## LCLAT1 (Lysocardiolipin acyltransferase 1) in Homo sapiens [Q6UWP7] (entries 1 to 295 of 591)

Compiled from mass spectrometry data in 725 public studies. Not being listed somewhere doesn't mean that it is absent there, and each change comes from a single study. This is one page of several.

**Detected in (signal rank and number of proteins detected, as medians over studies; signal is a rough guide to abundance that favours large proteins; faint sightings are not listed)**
NB1 cells; rank 380 of 8300 (2 studies, 85 to 670)
KCNR cells; rank 820 of 8700 (1 study)
PEO1 cells; rank 980 of 6300 (1 study)
OV231 cells; rank 1100 of 7200 (1 study)
MAST109 cells; rank 1300 of 8700 (1 study)
OVCAR-3 cells; rank 1300 of 8700 (2 studies, 710 to 1900)
OVCAR-8 cells; rank 1100 of 6000 (1 study)
temporal artery; rank 940 of 4200 (1 study)
Mast97 cells; rank 1400 of 8700 (1 study)
K029A cells; rank 1200 of 6600 (1 study)
SNU-C5 cells (Homo sapiens with Escherichia coli); rank 1500 of 9100 (1 study)
differentiated neural progenitor cells; rank 1200 of 5900 (1 study)
hESC-derived organoids; rank 1400 of 7200 (1 study)
NCI-H23 cells; rank 1300 of 5400 (2 studies, 1200 to 1400)
SNU-C5 cells; rank 1600 of 8000 (1 study)
PSN1 cells; rank 1700 of 8900 (1 study)
endothelial colony forming cells; rank 1700 of 8300 (1 study)
pancreatic islets; rank 1400 of 5800 (2 studies, 1300 to 1600)
DAOY cells; rank 1600 of 7000 (1 study)
N/TERT-1 keratinocytes; rank 1600 of 6900 (1 study)
iPSC-derived dopaminergic neurons; rank 1800 of 8800 (1 study)
prostate cancer cells; rank 1800 of 8400 (2 studies, 1300 to 2300)
HEK293A cells; rank 1300 of 4400 (1 study)
MKN45 cells; rank 1000 of 2400 (1 study)
occipital artery; rank 1300 of 4200 (1 study)
LX-2 cells; rank 1800 of 7300 (2 studies, 1200 to 2500)
exocrine pancreas; rank 1600 of 5800 (2 studies, 1400 to 1900)
SW480 cells; rank 1800 of 6900 (7 studies, 1200 to 2900)
SaOS-2 cells; rank 1600 of 5400 (2 studies, 1400 to 1800)
BE(2)-C cells; rank 1600 of 5400 (2 studies, 1400 to 1800)
MFM223 and MDA-MB-231 cells; rank 1800 of 6900 (1 study)
143B cells; rank 1500 of 4500 (1 study)
left ventricle; rank 1600 of 5000 (5 studies, 1200 to 3500)
LS180 cells; rank 2300 of 11000 (1 study)
bile duct; rank 1500 of 4600 (1 study)
IMR-90 cells; rank 1900 of 7500 (1 study)
Hs 578T cells; rank 1700 of 5800 (1 study)
HEK293T cells (Homo sapiens with Severe acute respiratory syndrome coronavirus 2); rank 1600 of 5200 (1 study)
neuroblastoma cells; rank 1400 of 3800 (1 study)
1321N1 cells; rank 2400 of 11000 (1 study)
Calu-3 cells; rank 2000 of 7400 (2 studies, 1900 to 2000)
valve interstitial cells; rank 2000 of 7600 (1 study)
HAP1 cells; rank 2000 of 7100 (10 studies, middle half 1800 to 2500)
U-87 MG cells; rank 2100 of 7900 (2 studies, 1700 to 2500)
NUGC-4 cells; rank 1100 of 2300 (1 study)
D283 Med cells; rank 2300 of 9600 (1 study)
pancreatic cancer cells; rank 1900 of 6300 (3 studies, 1300 to 2000)
Merkel cell carcinoma xenograft tumor (Homo sapiens with Mus musculus); rank 2500 of 11000 (1 study)
CD4+ T cells; rank 2100 of 7700 (2 studies, 1700 to 2500)
anterior lens capsule; rank 1800 of 5500 (1 study)
cervical squamous cell carcinoma cells; rank 1900 of 6300 (1 study)
EGI-1 cells; rank 1900 of 5800 (1 study)
testis; rank 1800 of 5700 (1 study)
blood; rank 1400 of 3400 (1 study)
Flp-In T-REx 293 cells; rank 2200 of 8300 (1 study)
adrenal gland; rank 2100 of 6900 (2 studies, 1800 to 2300)
PLB-985 cells; rank 1900 of 5900 (1 study)
LPS141 cells; rank 2000 of 6600 (1 study)
Calu-3 cells (Homo sapiens with Severe acute respiratory syndrome coronavirus 2); rank 2100 of 7400 (4 studies, 2100 to 2800)
heart left ventricle; rank 1900 of 5500 (3 studies, 1400 to 2100)
cultured cancer cells; rank 2300 of 8300 (1 study)
head and neck squamous cell carcinoma tumor; rank 2400 of 9200 (1 study)
OV81.2 cells; rank 2200 of 7200 (1 study)
293T cells; rank 2200 of 7600 (1 study)
left ventricle myocardium; rank 1300 of 2700 (1 study)
OE33 cells; rank 1900 of 5500 (1 study)
RH36 cells; rank 1700 of 4300 (1 study)
HL-60 cells; rank 2000 of 5500 (4 studies, 1100 to 3400)
A549 cells (Homo sapiens with Human adenovirus C serotype 5); rank 2000 of 5600 (1 study)
293T cells (Homo sapiens with Severe acute respiratory syndrome coronavirus 2); rank 2300 of 7600 (1 study)
heart; rank 1700 of 4200 (3 studies, 1300 to 1700)
RS4;11 cells; rank 2000 of 5800 (1 study)
jejunal enterocytes; rank 2100 of 6200 (1 study)
induced hepatocytes; rank 2000 of 5900 (1 study)
telencephalic organoids; rank 2000 of 5900 (1 study)
A549 cells (Homo sapiens with Influenza A virus); rank 2200 of 7100 (4 studies, 2200 to 2600)
myocardium; rank 2100 of 6000 (1 study)
SW1463 cells; rank 2500 of 8600 (1 study)
neutrophils; rank 1900 of 5000 (1 study)
gastric cancer cell lines; rank 2300 of 7500 (1 study)
bladder cancer cell lines; rank 1900 of 4900 (1 study)
A549-ACE2 cells (Homo sapiens with Severe acute respiratory syndrome-related coronavirus); rank 2000 of 5700 (1 study)
iPSC-derived cardiac cells; rank 2200 of 6800 (1 study)
neural stem cells; rank 2500 of 8400 (2 studies, 2200 to 2800)
KM12C cells; rank 2200 of 6800 (1 study)
osteosarcoma cells; rank 2300 of 7100 (1 study)
MEG-01 cells; rank 2300 of 7300 (2 studies, 2000 to 2600)
dermal fibroblasts; rank 2100 of 5700 (9 studies, middle half 1900 to 2600)
BT-20 cells; rank 2100 of 6000 (2 studies)
GAMG cells; rank 2400 of 7400 (1 study)
TT cells; rank 2500 of 8100 (1 study)
EBC-1 cells; rank 2300 of 7100 (1 study)
PC-3 cells; rank 2200 of 6400 (9 studies, middle half 1700 to 2400)
SH-SY5Y cells; rank 2400 of 7500 (11 studies, middle half 1900 to 2600)
iPSC-derived cardioids; rank 1900 of 4600 (1 study)
kidney; rank 2100 of 5400 (2 studies, 1800 to 2300)
SF188 cells; rank 1500 of 2800 (1 study)
RT-112 cells; rank 1400 of 2600 (1 study)
SW620 cells; rank 2300 of 6800 (3 studies, 2100 to 2800)
H441 cells; rank 2500 of 7700 (2 studies, 2200 to 2800)
SK-N-BE(2) cells (Homo sapiens with Human alphaherpesvirus 3); rank 2100 of 5600 (1 study)
hTERT RPE-1 cells; rank 2400 of 7100 (3 studies, 1900 to 3800)
medulloblastoma tumor; rank 2600 of 8300 (1 study)
DU145 cells; rank 2300 of 6200 (2 studies, 1800 to 2700)
LS1034 cells; rank 2600 of 7900 (1 study)
limbal epithelial stem cells; rank 1900 of 4100 (1 study)
HepG2 cells; rank 2400 of 6700 (17 studies, middle half 2000 to 2800)
Huh7 cells (Homo sapiens with Severe acute respiratory syndrome coronavirus 2); rank 2500 of 7600 (1 study)
KG-1 cells; rank 2300 of 6000 (1 study)
Huh7 cells (Homo sapiens with SARS coronavirus); rank 2300 of 6500 (1 study)
SET-2 cells; rank 2200 of 5900 (1 study)
foreskin fibroblasts; rank 2500 of 7200 (1 study)
KYSE-270 cells; rank 2700 of 8300 (1 study)
HEK293 cells; rank 2500 of 7000 (34 studies, middle half 1900 to 2800)
UMRC-2 cells; rank 1400 of 2400 (1 study)
A549-ACE2 cells (Homo sapiens with Severe acute respiratory syndrome coronavirus 2); rank 2200 of 5700 (3 studies, 1900 to 2300)
MCF10A cells; rank 2500 of 7300 (4 studies, 1900 to 3000)
colon goblet cells; rank 2400 of 6800 (1 study)
SK-MEL-28 cells; rank 3100 of 11000 (1 study)
1411H cells; rank 1400 of 2100 (1 study)
umbilical vein endothelial cells; rank 2300 of 5900 (3 studies, 1300 to 2600)
colon organoids; rank 2600 of 7500 (1 study)
ME-1 cells; rank 2300 of 5800 (1 study)
neural progenitor cells; rank 2500 of 7300 (3 studies, 2200 to 3500)
RKO cells; rank 2500 of 7000 (5 studies, 2200 to 3800)
thoracic aorta; rank 2500 of 6800 (1 study)
A549-ACE2 cells; rank 2300 of 5700 (3 studies, 2100 to 2300)
HEK293T cells; rank 2400 of 6200 (31 studies, middle half 1900 to 2700)
A549 cells; rank 2400 of 6500 (24 studies, middle half 2100 to 2800)
skin fibroblasts; rank 2200 of 5100 (4 studies, 1700 to 2400)
HFF-1 cells; rank 2600 of 7200 (2 studies, 2500 to 2600)
lung adenocarcinoma cells; rank 2600 of 7100 (2 studies, 2000 to 3100)
Kasumi-1 cells; rank 2200 of 5200 (2 studies, 2100 to 2300)
HCT-15 cells; rank 2200 of 5400 (1 study)
pancreas; rank 2400 of 6200 (3 studies, 1300 to 2600)
KG-1a cells; rank 2400 of 6000 (1 study)
A549 cells (Homo sapiens with Severe acute respiratory syndrome coronavirus 2); rank 2300 of 5500 (2 studies, 2200 to 2400)
MCF-7 cells; rank 2700 of 7300 (12 studies, middle half 2400 to 3200)
astrocytes; rank 2200 of 4800 (2 studies, 1800 to 2500)
T-ALL cells; rank 2700 of 7500 (1 study)
interventricular septum; rank 2300 of 5400 (1 study)
1BR3-hTERT cells; rank 2700 of 7400 (1 study)
DLD-1 cells; rank 2800 of 7800 (4 studies, 2300 to 3800)
H460 cells; rank 2600 of 6500 (1 study)
astrocytes (Homo sapiens with Severe acute respiratory syndrome coronavirus 2); rank 2400 of 5600 (1 study)
HEL92.1.7 cells; rank 2400 of 5800 (1 study)
SNU-423 cells; rank 2600 of 6600 (1 study)
astrocytes (Homo sapiens with Human immunodeficiency virus 1 with Severe acute respiratory syndrome coronavirus 2); rank 2400 of 5600 (1 study)
HT-29 cells; rank 2800 of 7500 (5 studies, 880 to 3600)
HSMM-C3 cells; rank 2100 of 4100 (1 study)
SK-N-BE(2) cells; rank 2600 of 6600 (2 studies, 2100 to 3100)
double-positive cells; rank 2400 of 5800 (1 study)
T-REx-293 cells; rank 2700 of 7100 (2 studies, 2500 to 3000)
OKF6/TERT1 cells; rank 2100 of 4100 (1 study)
cultured adipocytes; rank 2500 of 6000 (1 study)
A549 cells (Homo sapiens with Influenza B virus); rank 2400 of 5300 (1 study)
neurons; rank 2500 of 5800 (1 study)
lung; rank 3200 of 9800 (2 studies, 2900 to 3600)
SU.86.86 cells; rank 2900 of 7900 (1 study)
COR-L24 cells; rank 3000 of 8500 (1 study)
A431 cells; rank 2900 of 7900 (3 studies, 2300 to 4400)
low-grade serous ovarian carcinoma cell lines; rank 2400 of 5500 (1 study)
proximal tubular epithelial cells; rank 2600 of 6400 (1 study)
KM12 cells; rank 2700 of 6700 (1 study)
MIA PaCa-2 cells; rank 2600 of 6100 (8 studies, middle half 2400 to 2900)
H1299 cells; rank 2900 of 7500 (2 studies, 1600 to 4100)
hepatic stellate cells; rank 2700 of 6400 (1 study)
RD cells; rank 2900 of 7700 (2 studies, 2500 to 3300)
AMO-1 cells; rank 2400 of 5300 (1 study)
iPSC-derived astrocytes; rank 2700 of 6800 (4 studies, 1200 to 3800)
colorectal tumor; rank 3000 of 8000 (2 studies, 1700 to 4200)
HMC3 cells; rank 3000 of 8100 (2 studies, 1900 to 4100)
SK-N-BE(2)-C cells; rank 2300 of 4700 (1 study)
U1 cells (Homo sapiens with Human immunodeficiency virus 1); rank 2700 of 6400 (1 study)
thyroid gland; rank 2100 of 4100 (2 studies, 1900 to 2400)
iPSC-derived podocytes; rank 2000 of 3400 (1 study)
pluripotent stem cells; rank 2500 of 5600 (1 study)
dermal microvascular endothelial cells; rank 2700 of 6700 (2 studies, 2700 to 2800)
transplanted colon organoids; rank 2300 of 4700 (1 study)
MM6 cells; rank 2600 of 5900 (1 study)
HBLAK cells; rank 1700 of 2400 (1 study)
osteoblasts; rank 2900 of 7100 (1 study)
MOLM-13 cells; rank 3000 of 7600 (2 studies, 2900 to 3100)
Caco-2 cells; rank 2400 of 4900 (4 studies, 1600 to 2800)
induced neurons; rank 3000 of 7600 (3 studies, 990 to 4600)
skin; rank 2300 of 4700 (3 studies, 1900 to 2800)
mesangial cells; rank 2800 of 6800 (1 study)
pericytes; rank 2800 of 6500 (1 study)
AML blasts; rank 2600 of 5800 (2 studies, 2000 to 3300)
MCF7 and T47D cells; rank 3000 of 7400 (1 study)
skeletal muscle; rank 2400 of 4700 (3 studies, 1900 to 2700)
pancreatic neuroendocrine neoplasm; rank 2900 of 7000 (1 study)
medulloblastoma; rank 3000 of 7700 (2 studies, 2600 to 3500)
pancreatic tumor; rank 3200 of 8200 (2 studies, 2900 to 3400)
exocrine pancreas parenchyma; rank 2700 of 5900 (1 study)
glioblastoma cells; rank 2900 of 6800 (4 studies, 2400 to 4300)
patient-derived tumoroids; rank 2800 of 6600 (1 study)
OCI-AML3 cells; rank 2500 of 5200 (2 studies, 2400 to 2700)
NB4 cells; rank 2400 of 4900 (2 studies, 2400 to 2500)
SIG-M5 cells; rank 2700 of 5800 (1 study)
OVSAHO cells; rank 2500 of 5000 (1 study)
OE19 cells; rank 2000 of 3200 (1 study)
intestinal organoid monolayers (Homo sapiens with microbial community); rank 2800 of 6300 (1 study)
blood neutrophils; rank 2100 of 3500 (6 studies, 1400 to 2400)
muscle-tendon tissue; rank 1900 of 3000 (1 study)
WaGa cells (Homo sapiens with Merkel cell polyomavirus); rank 2200 of 4000 (1 study)
iPSC-derived neural cells; rank 3200 of 8300 (1 study)
granulosa cells; rank 2400 of 4600 (3 studies, 2300 to 2400)
HPAF-II cells; rank 2500 of 4900 (1 study)
jejunal enteroids; rank 2900 of 6700 (1 study)
MNT-1 cells; rank 2700 of 5800 (2 studies, 2400 to 2900)
platelets; rank 2100 of 3500 (3 studies, 2000 to 2400)
iPSC-derived astrocytes (Homo sapiens with JC polyomavirus); rank 3100 of 7600 (1 study)
cortical plate; rank 1800 of 2600 (1 study)
PL-21 cells; rank 2700 of 5700 (1 study)
AsPC-1 cells; rank 2900 of 6700 (1 study)
K562 cells; rank 3000 of 7000 (13 studies, middle half 2000 to 3800)
kidney tubular epithelial cells; rank 3400 of 9200 (1 study)
A673 cells; rank 2800 of 5900 (2 studies, 1900 to 3600)
Huh7 cells (Homo sapiens with MERS coronavirus); rank 3000 of 6900 (1 study)
CuFi-5 cells; rank 2200 of 3700 (1 study)
pancreatic cancer cell lines; rank 2100 of 3500 (1 study)
Panc-1 cells; rank 2900 of 6600 (5 studies, 2600 to 3800)
leukemic stem/progenitor cells; rank 3200 of 7800 (1 study)
AML cells; rank 2800 of 6000 (3 studies, 2700 to 2900)
MKL-1 cells (Homo sapiens with Merkel cell polyomavirus); rank 2300 of 3900 (1 study)
KM12SM cells; rank 3000 of 6700 (1 study)
Capan-2 cells; rank 2500 of 4900 (1 study)
ARPE-19 cells; rank 2900 of 6600 (2 studies, 2900 to 3000)
brain; rank 2700 of 5500 (2 studies, 2500 to 2800)
CD8+ T cells; rank 2000 of 2900 (1 study)
oral squamous cell carcinoma; rank 2500 of 4600 (1 study)
skin tumor; rank 2900 of 6500 (1 study)
iPSC-derived macrophages; rank 3100 of 7200 (2 studies, 2800 to 3400)
ML-2 cells; rank 2800 of 5800 (1 study)
OMM2.3 cells; rank 2100 of 3300 (1 study)
coronary artery smooth muscle cells; rank 2300 of 4000 (1 study)
MDA-MB-468 cells; rank 3400 of 8800 (2 studies, 3300 to 3600)
mobilized peripheral blood CD34+ cells; rank 3300 of 8300 (1 study)
PNT1A cells; rank 2700 of 5300 (1 study)
bronchial epithelial cells (Homo sapiens with Severe acute respiratory syndrome-related coronavirus); rank 2700 of 5400 (1 study)
HEK293 Flp-In cells; rank 3400 of 8400 (1 study)
patient-derived glioblastoma cells; rank 2400 of 4100 (1 study)
LGG275 astrocytoma cells; rank 2700 of 5300 (1 study)
Mono-Mac-6 cells; rank 2900 of 6000 (1 study)
A-498 cells; rank 3200 of 7400 (1 study)
Huh7 cells; rank 3200 of 7400 (9 studies, middle half 2200 to 3800)
jejunal mucosa; rank 3000 of 6400 (1 study)
pleura; rank 2800 of 5500 (1 study)
Caco-2 cells (Homo sapiens with Severe acute respiratory syndrome coronavirus 2); rank 2700 of 5100 (4 studies, 2300 to 3100)
colorectal cancer organoids; rank 3000 of 6200 (3 studies, 680 to 3400)
fibroblasts (Homo sapiens with Human betaherpesvirus 5); rank 3100 of 6900 (1 study)
iPSC-derived cardiomyocytes; rank 3000 of 6500 (3 studies, 2800 to 3200)
HCCLM3 cells; rank 2900 of 5800 (1 study)
peripheral blood leukemia cells; rank 2800 of 5700 (2 studies, 2700 to 3000)
iPSC-derived neuronal cells; rank 3300 of 7600 (1 study)
HFF-1 cells (Homo sapiens with Human betaherpesvirus 5); rank 2700 of 5100 (1 study)
iPSC-derived neurons; rank 3300 of 7500 (4 studies, 2800 to 5200)
iPSC-derived myoblasts; rank 2900 of 5700 (1 study)
brain microvascular endothelial cells; rank 3100 of 6500 (2 studies, 2900 to 3200)
blood outgrowth endothelial cells; rank 3500 of 8300 (1 study)
bone marrow mesenchymal stromal cells; rank 2600 of 4800 (2 studies, 2100 to 3200)
kidney tubules; rank 2700 of 5000 (1 study)
liver; rank 2700 of 5000 (10 studies, middle half 2100 to 3100)
HaCaT cells; rank 3500 of 8400 (3 studies, 2600 to 4600)
primary hepatocytes; rank 2800 of 5400 (2 studies, 2700 to 2900)
U2OS cells; rank 3100 of 6600 (13 studies, middle half 2600 to 3300)
metastatic pancreatic ductal adenocarcinoma tumor; rank 3200 of 7000 (1 study)
iPSC-derived midbrain progenitor cells; rank 3100 of 6700 (1 study)
cerebral organoids; rank 3300 of 7500 (3 studies, 2400 to 4100)
JeKo-1 cells; rank 2800 of 5500 (1 study)
HPAC cells; rank 3000 of 6100 (1 study)
SK-MEL-147 cells; rank 3400 of 8000 (1 study)
CD8+ CAR-T cells; rank 3100 of 6400 (1 study)
Expi293F cells; rank 2200 of 3400 (1 study)
MOLT-4 cells; rank 3000 of 6100 (1 study)
trophectoderm-like cells; rank 3600 of 8600 (1 study)
NCI-H1975 cells; rank 3400 of 7900 (1 study)
liver endothelial cells; rank 3500 of 8400 (1 study)
RPE1 cells; rank 2800 of 5100 (2 studies, 2600 to 2900)
SEM cells; rank 3500 of 8100 (1 study)
A549 cells (Homo sapiens with Simian adenovirus Y25 with Severe acute respiratory syndrome coronavirus 2); rank 3100 of 6400 (1 study)
EA.hy926 cells; rank 3400 of 7900 (2 studies, 2600 to 4200)
skin organoid epidermis; rank 3300 of 7100 (1 study)
U251 cells; rank 3200 of 6600 (2 studies, 2600 to 3700)
MDA-MB-231 cells; rank 2900 of 5700 (17 studies, middle half 2400 to 3500)
HCT116 cells; rank 3200 of 6700 (18 studies, middle half 2700 to 3500)
SK-HEP-1 cells; rank 2300 of 3600 (1 study)
bronchial epithelial cells; rank 2900 of 5500 (1 study)
embryonic stem cells; rank 3500 of 8100 (4 studies, 2900 to 5000)
olfactory mucosa; rank 2300 of 3300 (1 study)
SiHa cells (Homo sapiens with Human papillomavirus type 16); rank 2400 of 3900 (1 study)
cardiac fibroblasts; rank 2500 of 3900 (1 study)
H4 neuroglioma cells; rank 2300 of 3500 (1 study)
hepatocytes; rank 2800 of 5100 (3 studies, 2000 to 2800)